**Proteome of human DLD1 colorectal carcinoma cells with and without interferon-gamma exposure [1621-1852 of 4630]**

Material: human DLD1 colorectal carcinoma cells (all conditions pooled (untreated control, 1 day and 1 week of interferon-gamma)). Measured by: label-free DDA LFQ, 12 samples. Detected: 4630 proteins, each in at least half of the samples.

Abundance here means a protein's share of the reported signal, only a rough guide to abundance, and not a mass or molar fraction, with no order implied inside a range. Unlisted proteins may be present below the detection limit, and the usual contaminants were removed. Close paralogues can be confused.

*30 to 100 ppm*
AAAS – Aladin [Q9NRG9]
ACADSB – Short/branched chain specific acyl-CoA dehydrogenase, mitochondrial [P45954]
ACOX1 – Peroxisomal acyl-coenzyme A oxidase 1 [Q15067]
ACSL1 – Long-chain-fatty-acid--CoA ligase 1 [P33121]
ADRM1 – Proteasomal ubiquitin receptor ADRM1 [Q16186]
AHCYL1 – S-adenosylhomocysteine hydrolase-like protein 1 [O43865]
AK4 – Adenylate kinase 4, mitochondrial [P27144]
AMPD2 – AMP deaminase 2 [Q01433]
ANKFY1 – Rabankyrin-5 [Q9P2R3]
AP3M1 – AP-3 complex subunit mu-1 [Q9Y2T2]
AQR – RNA helicase aquarius [O60306]
ARF5 – ADP-ribosylation factor 5 [P84085]
ARF6 – ADP-ribosylation factor 6 [P62330]
ARFGAP2 – ADP-ribosylation factor GTPase-activating protein 2 [Q8N6H7]
ARID1A – AT-rich interactive domain-containing protein 1A [O14497]
ARL1 – ADP-ribosylation factor-like protein 1 [P40616]
ARL8B – ADP-ribosylation factor-like protein 8B [Q9NVJ2]
ATAD1 – Outer mitochondrial transmembrane helix translocase [Q8NBU5]
ATG3 – Ubiquitin-like-conjugating enzyme ATG3 [Q9NT62]
ATP5MK – ATP synthase F(0) complex subunit k, mitochondrial [Q96IX5]
ATP6V1G1 – V-type proton ATPase subunit G 1 [O75348]
ATXN2 – Ataxin-2 [Q99700]
BAX – Apoptosis regulator BAX [Q07812]
BCAS2 – Pre-mRNA-splicing factor SPF27 [O75934]
BPTF – Nucleosome-remodeling factor subunit BPTF [Q12830]
CD63 – CD63 antigen [P08962]
CELF1 – CUGBP Elav-like family member 1 [Q92879]
CHMP5 – Charged multivesicular body protein 5 [Q9NZZ3]
CLPP – ATP-dependent Clp protease proteolytic subunit, mitochondrial [Q16740]
CLPX – ATP-dependent clpX-like chaperone, mitochondrial [O76031]
COG1 – Conserved oligomeric Golgi complex subunit 1 [Q8WTW3]
COG4 – Conserved oligomeric Golgi complex subunit 4 [Q9H9E3]
COPG2 – Coatomer subunit gamma-2 [Q9UBF2]
COX6C – Cytochrome c oxidase subunit 6C [P09669]
CPSF3 – Cleavage and polyadenylation specificity factor subunit 3 [Q9UKF6]
CSNK2A2 – Casein kinase II subunit alpha' [P19784]
CYB5A – Cytochrome b5 [P00167]
CYBA – Cytochrome b-245 light chain [P13498]
DBN1 – Drebrin [Q16643]
DDX47 – Probable ATP-dependent RNA helicase DDX47 [Q9H0S4]
DHPS – Deoxyhypusine synthase [P49366]
DHX16 – Pre-mRNA-splicing factor ATP-dependent RNA helicase DHX16 [O60231]
DIABLO – Diablo IAP-binding mitochondrial protein [Q9NR28]
DNAJC9 – DnaJ homolog subfamily C member 9 [Q8WXX5]
DNM1L – Dynamin-1-like protein [O00429]
EDC4 – Enhancer of mRNA-decapping protein 4 [Q6P2E9]
EFL1 – Elongation factor-like GTPase 1 [Q7Z2Z2]
EIF1AX/EIF1AY – Eukaryotic translation initiation factor 1A, X-chromosomal [P47813]
EIF2B5 – Translation initiation factor eIF2B subunit epsilon [Q13144]
EMG1 – Ribosomal RNA small subunit methyltransferase NEP1 [Q92979]
ENAH – Protein enabled homolog [Q8N8S7]
EPB41L1 – Band 4.1-like protein 1 [Q9H4G0]
EPS8L2 – Epidermal growth factor receptor kinase substrate 8-like protein 2 [Q9H6S3]
ERLIN1 – Erlin-1 [O75477]
ESYT2 – Extended synaptotagmin-2 [A0FGR8]
EXOC3 – Exocyst complex component 3 [O60645]
EXOSC2 – Exosome complex component RRP4 [Q13868]
EXOSC6 – Exosome complex component MTR3 [Q5RKV6]
FAF1 – FAS-associated factor 1 [Q9UNN5]
FAM3C – Protein FAM3C [Q92520]
FAM50A – Protein FAM50A [Q14320]
FAM83H – Protein FAM83H [Q6ZRV2]
FAM98A – Protein FAM98A [Q8NCA5]
FBLL1 – RNA 2'-O-methyltransferase FBLL1 [A6NHQ2]
FIS1 – Mitochondrial fission 1 protein [Q9Y3D6]
FKBP2 – Peptidyl-prolyl cis-trans isomerase FKBP2 [P26885]
GCLC – Glutamate--cysteine ligase catalytic subunit [P48506]
GDA – Guanine deaminase [Q9Y2T3]
GHITM – Growth hormone-inducible transmembrane protein [Q9H3K2]
GMPPB – Mannose-1-phosphate guanylyltransferase catalytic subunit beta [Q9Y5P6]
GNAI3 – Guanine nucleotide-binding protein G(i) subunit alpha-3 [P08754]
GNL1 – Guanine nucleotide-binding protein-like 1 [P36915]
GNPNAT1 – Glucosamine 6-phosphate N-acetyltransferase [Q96EK6]
GOLM1 – Golgi membrane protein 1 [Q8NBJ4]
GPD2 – Glycerol-3-phosphate dehydrogenase, mitochondrial [P43304]
GRSF1 – G-rich sequence factor 1 [Q12849]
GSN – Gelsolin [P06396]
GTF2F1 – General transcription factor IIF subunit 1 [P35269]
GTF3C4 – General transcription factor 3C polypeptide 4 [Q9UKN8]
HCCS – Holocytochrome c-type synthase [P53701]
HDGFL2 – Hepatoma-derived growth factor-related protein 2 [Q7Z4V5]
HERC4 – Probable E3 ubiquitin-protein ligase HERC4 [Q5GLZ8]
HIBCH – 3-hydroxyisobutyryl-CoA hydrolase, mitochondrial [Q6NVY1]
HLA-A – HLA class I histocompatibility antigen, A alpha chain [P04439]
HSDL2 – Hydroxysteroid dehydrogenase-like protein 2 [Q6YN16]
HSPA14 – Heat shock 70 kDa protein 14 [Q0VDF9]
HTATIP2 – Protein HTATIP2 [Q9BUP3]
IFIT3 – Interferon-induced protein with tetratricopeptide repeats 3 [O14879]
IPO11 – Importin-11 [Q9UI26]
IRF2BP2 – Interferon regulatory factor 2-binding protein 2 [Q7Z5L9]
IST1 – IST1 homolog [P53990]
ITPR3 – Inositol 1,4,5-trisphosphate-gated calcium channel ITPR3 [Q14573]
KDM3B – Lysine-specific demethylase 3B [Q7LBC6]
KIF2A – Kinesin-like protein KIF2A [O00139]
KIFC1 – Kinesin-like protein KIFC1 [Q9BW19]
KYAT3 – Kynurenine--oxoglutarate transaminase 3 [Q6YP21]
LAMP1 – Lysosome-associated membrane glycoprotein 1 [P11279]
LANCL1 – Glutathione S-transferase LANCL1 [O43813]
LSM2 – U6 snRNA-associated Sm-like protein LSm2 [Q9Y333]
LSM4 – U6 snRNA-associated Sm-like protein LSm4 [Q9Y4Z0]
LUC7L3 – Luc7-like protein 3 [O95232]
MAGED2 – Melanoma-associated antigen D2 [Q9UNF1]
MAGT1 – Dolichyl-diphosphooligosaccharide--protein glycosyltransferase subunit MAGT1 [Q9H0U3]
MAK16 – Protein MAK16 homolog [Q9BXY0]
MAP1S – Microtubule-associated protein 1S [Q66K74]
MARCKSL1 – MARCKS-related protein [P49006]
MCMBP – Mini-chromosome maintenance complex-binding protein [Q9BTE3]
MESD – LRP chaperone MESD [Q14696]
MGST3 – Glutathione S-transferase 3, mitochondrial [O14880]
MRPL1 – Large ribosomal subunit protein uL1m [Q9BYD6]
MRPS22 – Small ribosomal subunit protein mS22 [P82650]
MRPS27 – Small ribosomal subunit protein mS27 [Q92552]
MRRF – Ribosome-recycling factor, mitochondrial [Q96E11]
MTHFD2 – Bifunctional methylenetetrahydrofolate dehydrogenase/cyclohydrolase, mitochondrial [P13995]
MTOR – Serine/threonine-protein kinase mTOR [P42345]
NAA10 – N-alpha-acetyltransferase 10 [P41227]
NAA25 – N-alpha-acetyltransferase 25, NatB auxiliary subunit [Q14CX7]
NAA50 – N-alpha-acetyltransferase 50 [Q9GZZ1]
NAXE – NAD(P)H-hydrate epimerase [Q8NCW5]
NCAPD2 – Condensin complex subunit 1 [Q15021]
NDUFA8 – NADH dehydrogenase [ubiquinone] 1 alpha subcomplex subunit 8 [P51970]
NDUFA9 – NADH dehydrogenase [ubiquinone] 1 alpha subcomplex subunit 9, mitochondrial [Q16795]
NDUFS2 – NADH dehydrogenase [ubiquinone] iron-sulfur protein 2, mitochondrial [O75306]
NKRF – NF-kappa-B-repressing factor [O15226]
NMD3 – 60S ribosomal export protein NMD3 [Q96D46]
NOC3L – Nucleolar complex protein 3 homolog [Q8WTT2]
NOL6 – Nucleolar protein 6 [Q9H6R4]
NOP14 – Nucleolar protein 14 [P78316]
NOP16 – Nucleolar protein 16 [Q9Y3C1]
NT5C – 5'(3')-deoxyribonucleotidase, cytosolic type [Q8TCD5]
OGFR – Opioid growth factor receptor [Q9NZT2]
PAIP1 – Polyadenylate-binding protein-interacting protein 1 [Q9H074]
PANK4 – 4'-phosphopantetheine phosphatase [Q9NVE7]
PARN – Poly(A)-specific ribonuclease PARN [O95453]
PARP14 – Protein mono-ADP-ribosyltransferase PARP14 [Q460N5]
PCCA – Propionyl-CoA carboxylase alpha chain, mitochondrial [P05165]
PDLIM5 – PDZ and LIM domain protein 5 [Q96HC4]
PFDN5 – Prefoldin subunit 5 [Q99471]
PFDN6 – Prefoldin subunit 6 [O15212]
PFN2 – Profilin-2 [P35080]
PIN1 – Peptidyl-prolyl cis-trans isomerase NIMA-interacting 1 [Q13526]
PLCB3 – 1-phosphatidylinositol 4,5-bisphosphate phosphodiesterase beta-3 [Q01970]
PLPBP – Pyridoxal phosphate homeostasis protein [O94903]
PML – Protein PML [P29590]
PODXL – Podocalyxin [O00592]
POF1B – Protein POF1B [Q8WVV4]
POP1 – Ribonucleases P/MRP protein subunit POP1 [Q99575]
PPID – Peptidyl-prolyl cis-trans isomerase D [Q08752]
PPIH – Peptidyl-prolyl cis-trans isomerase H [O43447]
PPIL1 – Peptidyl-prolyl cis-trans isomerase-like 1 [Q9Y3C6]
PPP1R13L – RelA-associated inhibitor [Q8WUF5]
PPP3CA – Protein phosphatase 3 catalytic subunit alpha [Q08209]
PPP4R3A – Serine/threonine-protein phosphatase 4 regulatory subunit 3A [Q6IN85]
PPP6C – Serine/threonine-protein phosphatase 6 catalytic subunit [O00743]
PRKAG1 – 5'-AMP-activated protein kinase subunit gamma-1 [P54619]
PRMT9 – Protein arginine N-methyltransferase 9 [Q6P2P2]
PRPF4 – U4/U6 small nuclear ribonucleoprotein Prp4 [O43172]
PSAP – Prosaposin [P07602]
PSMB10 – Proteasome subunit beta type-10 [P40306]
PSMF1 – Proteasome inhibitor PI31 subunit [Q92530]
PTBP3 – Polypyrimidine tract-binding protein 3 [O95758]
PTCD3 – Small ribosomal subunit protein mS39 [Q96EY7]
PTGR2 – Prostaglandin reductase 2 [Q8N8N7]
PTK7 – Inactive tyrosine-protein kinase 7 [Q13308]
PUS1 – Pseudouridylate synthase 1 homolog [Q9Y606]
PYGL – Glycogen phosphorylase, liver form [P06737]
QDPR – Dihydropteridine reductase [P09417]
RAB25 – Ras-related protein Rab-25 [P57735]
RABGAP1 – Rab GTPase-activating protein 1 [Q9Y3P9]
RAD23A – UV excision repair protein RAD23 homolog A [P54725]
RAE1 – mRNA export factor RAE1 [P78406]
RANBP3 – Ran-binding protein 3 [Q9H6Z4]
RBM26 – RNA-binding protein 26 [Q5T8P6]
RBM47 – RNA-binding protein 47 [A0AV96]
RELA – Transcription factor p65 [Q04206]
RFC4 – Replication factor C subunit 4 [P35249]
RHOT2 – Mitochondrial Rho GTPase 2 [Q8IXI1]
RIDA – 2-iminobutanoate/2-iminopropanoate deaminase [P52758]
RIOX2 – Ribosomal oxygenase 2 [Q8IUF8]
RMDN3 – Regulator of microtubule dynamics protein 3 [Q96TC7]
ROCK1 – Rho-associated protein kinase 1 [Q13464]
RPA3 – Replication protein A 14 kDa subunit [P35244]
RPAP1 – RNA polymerase II-associated protein 1 [Q9BWH6]
RPAP3 – RNA polymerase II-associated protein 3 [Q9H6T3]
RPF2 – Ribosome production factor 2 homolog [Q9H7B2]
RPL7L1 – Ribosomal protein uL30-like [Q6DKI1]
SAP18 – Histone deacetylase complex subunit SAP18 [O00422]
SCRN1 – Secernin-1 [Q12765]
SCRN2 – Secernin-2 [Q96FV2]
SCYL1 – N-terminal kinase-like protein [Q96KG9]
SDF4 – 45 kDa calcium-binding protein [Q9BRK5]
SH3GL1 – Endophilin-A2 [Q99961]
SH3GLB1 – Endophilin-B1 [Q9Y371]
SH3GLB2 – Endophilin-B2 [Q9NR46]
SIN3A – Paired amphipathic helix protein Sin3a [Q96ST3]
SLC27A2 – Long-chain fatty acid transport protein 2 [O14975]
SLK – STE20-like serine/threonine-protein kinase [Q9H2G2]
SMNDC1 – Survival of motor neuron-related-splicing factor 30 [O75940]
SNX1 – Sorting nexin-1 [Q13596]
SNX3 – Sorting nexin-3 [O60493]
SPINT1 – Kunitz-type protease inhibitor 1 [O43278]
SPTLC2 – Serine palmitoyltransferase 2 [O15270]
SRPK1 – SRSF protein kinase 1 [Q96SB4]
STAG2 – Cohesin subunit SA-2 [Q8N3U4]
SUMF2 – Inactive C-alpha-formylglycine-generating enzyme 2 [Q8NBJ7]
SUMO1 – Small ubiquitin-related modifier 1 [P63165]
TIMM13 – Mitochondrial import inner membrane translocase subunit Tim13 [Q9Y5L4]
TIMM9 – Mitochondrial import inner membrane translocase subunit Tim9 [Q9Y5J7]
TMEM205 – Transmembrane protein 205 [Q6UW68]
TMF1 – TATA element modulatory factor [P82094]
TOMM34 – Mitochondrial import receptor subunit TOM34 [Q15785]
TPM2 – Tropomyosin beta chain [P07951]
TRAM1 – Translocating chain-associated membrane protein 1 [Q15629]
TRIM21 – E3 ubiquitin-protein ligase TRIM21 [P19474]
TRIP13 – Pachytene checkpoint protein 2 homolog [Q15645]
TRMT1 – tRNA (guanine(26)-N(2))-dimethyltransferase [Q9NXH9]
TSG101 – Tumor susceptibility gene 101 protein [Q99816]
TUBA1C – Tubulin alpha-1C chain [Q9BQE3]
TUBG1/TUBG2 – Tubulin gamma-1 chain [P23258]
UBE2L6 – Ubiquitin/ISG15-conjugating enzyme E2 L6 [O14933]
UBE2Z – Ubiquitin-conjugating enzyme E2 Z [Q9H832]
UBE3A – Ubiquitin-protein ligase E3A [Q05086]
UBFD1 – Ubiquitin domain-containing protein UBFD1 [O14562]
UFD1 – Ubiquitin recognition factor in ER-associated degradation protein 1 [Q92890]
USP47 – Ubiquitin carboxyl-terminal hydrolase 47 [Q96K76]
USP8 – Ubiquitin carboxyl-terminal hydrolase 8 [P40818]
UTP14A – U3 small nucleolar RNA-associated protein 14 homolog A [Q9BVJ6]
VAT1 – Synaptic vesicle membrane protein VAT-1 homolog [Q99536]
VPS35L – VPS35 endosomal protein-sorting factor-like [Q7Z3J2]
WDR43 – WD repeat-containing protein 43 [Q15061]
XPNPEP3 – Xaa-Pro aminopeptidase 3 [Q9NQH7]
YTHDF2 – YTH domain-containing family protein 2 [Q9Y5A9]